PSMA2 (Proteasome subunit alpha type) in Gallus gallus

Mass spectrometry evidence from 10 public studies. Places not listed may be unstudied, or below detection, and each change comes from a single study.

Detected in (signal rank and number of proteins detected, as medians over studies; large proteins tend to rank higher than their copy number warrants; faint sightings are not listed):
• chondrogenic micromass culture — no. 390 of 5900 (1 study)
• DT40 cells — no. 740 of 5100 (2 studies, 600 to 890)
• brain — no. 970 of 6300 (1 study)
• midbrain — no. 1000 of 5800 (1 study)
• skeletal muscle — no. 430 of 1000 (1 study)
• liver — no. 1000 of 3300 (2 studies, 550 to 1500)
• breast muscle — no. 730 of 1300 (1 study)
• bursa of Fabricius (Gallus gallus with Reticuloendotheliosis virus) — no. 1600 of 5600 (1 study)

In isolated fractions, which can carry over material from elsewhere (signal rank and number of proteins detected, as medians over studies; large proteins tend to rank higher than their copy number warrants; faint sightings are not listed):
• pectoralis major muscle, sarcoplasmic reticulum — no. 350 of 1700 (1 study)

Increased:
• day 15 vs day 1 of chondrogenic culture, in chondrogenic micromass cultures from chicken embryonic limb bud chondroprogenitor cells: 1.7-fold (n=3)
• day 6 vs day 1 of chondrogenic culture, in chondrogenic micromass cultures from chicken embryonic limb bud chondroprogenitor cells: 1.7-fold (n=3)